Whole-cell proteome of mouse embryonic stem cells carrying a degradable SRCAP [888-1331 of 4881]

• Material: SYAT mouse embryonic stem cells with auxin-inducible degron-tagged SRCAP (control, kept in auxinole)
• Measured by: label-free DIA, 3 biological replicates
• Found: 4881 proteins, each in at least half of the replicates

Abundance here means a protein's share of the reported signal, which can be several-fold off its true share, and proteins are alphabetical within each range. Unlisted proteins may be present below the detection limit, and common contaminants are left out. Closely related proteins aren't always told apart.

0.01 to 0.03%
• 1700037H04Rik
• Aaas
• Abce1
• Abcf1
• Acadm
• Acat2
• Acot7
• Acp1
• Actn1
• Actr2
• Adi1
• Adsl
• Aen
• Afg2a
• Agps
• Aifm1
• Akap8
• Anln
• Anxa6
• Ap1b1
• Ap2b1
• Ap2m1
• Aprt
• Arhgap1
• Arid1a
• Arpc4
• Arpc5l
• Ash2l
• Ass1
• Atp5f1c
• Atp5pd
• Atxn10
• Atxn2l
• Bag6
• Bcas2
• Bcat2
• Bpnt1
• Brd2
• Bsg
• Btf3
• Calu
• Capza2
• Ccar2
• Cdc42
• Cgn
• Chchd2
• Clic1
• Cmss1
• Cnpy2
• Coa3
• Copb1
• Cops4
• Coro1c
• Cox4i1
• Cpsf3
• Cpsf7
• Creb1
• Csde1
• Csnk2a1
• Ctbp2
• Ctnnb1
• Ctnnd1
• Ctps1
• Ctr9
• Cul4b
• Cuta
• Cwc22
• Cyb5b
• Cyb5r3
• Cyc1
• Dars1
• Dcaf13
• Dcakd
• Ddx19a
• Ddx42
• Ddx47
• Ddx52
• Dhx37
• Dimt1
• Dnm1l
• Dnpep
• Dpp3
• Dppa2
• Drap1
• Drg2
• Dtymk
• Dync1li1
• Ect2
• Eed
• Eef1e1
• Efl1
• Eif3h
• Eif3k
• Eif4e
• Eif6
• Eloc
• Epb41l2
• Epop
• Erp29
• Esf1
• Etfb
• Exosc1
• Exosc8
• Fabp3
• Fabp5
• Fam162a
• Fkbp9
• Flnc
• Fntb
• Fxr1
• G3bp2
• G6pdx
• Ganab
• Gcsh
• Gigyf2
• Glud1
• Gng2
• Gpx4
• Grwd1
• Gsk3a
• Gtf2e2
• Hadha
• Hat1
• Hdlbp
• Hmgcs1
• Hnrnph3
• Hnrnpll
• Hspbap1
• Huwe1
• Hyou1
• Hypk
• Idh1
• Idh2
• Idh3a
• Idh3b
• Impact
• Ipo7
• Iws1
• Jade1
• Jpt1
• Kat7
• Kif23
• Kif2a
• Kif2c
• Kif5b
• Krt8
• Lamp1
• Lamtor2
• Larp7
• Letm1
• Lire1
• Llph
• Lman2
• Lmnb2
• Lsm6
• Ltv1
• Luc7l2
• Magoh/Magohb
• Map2k1
• Mapk3
• Marcksl1
• Metap2
• Mphosph10
• Mphosph8
• Mrfap1
• Mrpl46
• Msn
• Mta1
• Mtdh
• Mvd
• Myg1
• Myo1c
• Nae1
• Ndufaf2
• Ndufs1
• Nelfe
• Nfyb
• Nherf1
• Nnt
• Noc2l
• Nol8
• Nop14
• Nop16
• Nosip
• Npepps
• Nsf
• Nubp2
• Nudcd2
• Nufip2
• Nup107
• Nup153
• Nup214
• Nvl
• Nxf1
• Oga
• Orc1
• Pafah1b1
• Pafah1b3
• Pak1ip1
• Pbrm1
• Pcm1
• Pdcd10
• Pdcd2
• Pdcd6ip
• Pdlim7
• Pds5b
• Peg10
• Pex14
• Pfdn6
• Pfkl
• Phb2
• Phf5a
• Pir
• Pitpnb
• Pla2g6
• Plaa
• Plec
• Plin3
• Plrg1
• Pls1
• Pnn
• Pno1
• Polr1c
• Polr2a
• Polr2b
• Polr2e
• Polr2m
• Pop1
• Ppih
• Ppil1
• Ppp2r2a
• Ppp4r3a
• Ppp6c
• Pqbp1
• Prdx3
• Prkar1a
• Prpf31
• Prpf38a
• Prps1
• Prpsap1
• Prrc2c
• Psmb1
• Psmb2
• Psmb4
• Psmd14
• Psmd9
• Ptgr1
• Pwp1
• Pym1
• Qars1
• Qki
• Rab5a
• Racgap1
• Rad21
• Rad23a
• Rad50
• Rae1
• Rbm12
• Rbm28
• Rbm38
• Rcc1
• Rcor2
• Rdx
• Rfc1
• Rfc2
• Rfc3
• Rfc4
• Rida
• Riok1
• Rprd1a
• Rps5
• Rrbp1
• Rrp15
• Rsu1
• Scp2
• Sdad1
• Sdha
• Sdhb
• Sec31a
• Sephs1
• Septin11
• Septin9
• Sh3gl1
• Sin3a
• Sltm
• Smarcb1
• Smc3
• Smchd1
• Smn1
• Smu1
• Snrnp40
• Snrnp70
• Snrpb2
• Snrpd1
• Snrpg
• Snx1
• Snx12
• Snx2
• Snx3
• Snx5
• Son
• Sptbn1
• Stoml2
• Strap
• Tars1
• Tbl3
• Tecr
• Tfg
• Thop1
• Timm8a1
• Tpd52l2
• Tpx2
• Trmt1
• Ttc1
• Tubb2b
• Txlna
• U2af1
• Uba3
• Ubap2l
• Ube2v1
• Ube2v2
• Uchl3
• Uchl5
• Ugt2a3
• Uhrf1
• Upf1
• Uqcrb
• Usp15
• Usp48
• Usp7
• Utp15
• Utp18
• Utp3
• Utp4
• Utp6
• Vbp1
• Vcl
• Vps25
• Vps35
• Vps4b
• Vrk1
• Wbp11
• Wbp2
• Wdr12
• Wdr46
• Wdr5
• Wdr74
• Wdr77
• Xpnpep1
• Xrcc5
• Xrcc6
• Zfp646
• Znf106
• Znf207
• Znf638

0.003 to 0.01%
• Acaa1a
• Acad9
• Adrm1
• Ak1
• Arfgef2
• Arl3
• Arl6
• Arpc2
• Arpc3
• Atp6v1e1
• Carnmt1
• Cdc123
• Cnot1
• Cnot9
• Cox6c
• Crip2
• Cyb5a
• Dazap1
• Dcps
• Dhx30
• Dlat
• Dnajc2
• Ehd1
• Eif3m
• Eny2
• Ephx2
• Fdps
• Fkbp2
• Frg1
• Gatad2a
• Gclc
• Gm11214
• Gnpda1
• Gnpnat1
• Hadhb
• Heatr3
• Hmg20a
• Hpf1
• Idi1
• Immt
• Ina
• Lgals1
• Mbd3
• Med25
• Mki67
• Msto1
• Mtf2
• Nans
• Nrf1
• Otub1
• Oxr1
• Pbdc1
• Pfdn5
• Pgrmc1
• Ppp1cb
• Ppp2r5d
• Proser1
• Prpf38b
• Psmb5
• Purb
• Rab6a
• Rala
• Rbm14
• Rbpj
• Rhot1
• Rnaseh2b
• Rpp30
• Rps19bp1
• Rsf1
• Sbds
• Sfn
• Sfr1
• Slc25a13
• Smarca4
• Snrnp27
• Snw1
• Ssr1
• Stk24
• Suclg2
• Surf6
• Tial1
• Tjp1
• Tom1
• Trmt112
• Trnt1
• U2surp
• Wdhd1
• Xrcc1
• Zfp819